## 5567836 – Dab2-interacting protein in Aedes aegypti

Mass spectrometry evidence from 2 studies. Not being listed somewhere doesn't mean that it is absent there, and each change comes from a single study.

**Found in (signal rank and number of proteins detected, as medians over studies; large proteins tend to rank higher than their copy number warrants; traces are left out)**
- Aag-2 cells: rank 420 of 1400 (1 study)
- Aag-2 cells (Aedes aegypti with Chikungunya virus): rank 420 of 1300 (1 study)
- testis (Aedes aegypti with Wolbachia pipientis): rank 1300 of 2400 (1 study)

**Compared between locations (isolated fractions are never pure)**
- Aedes aegypti | early embryo vs testis | quantified only in testis (n=3)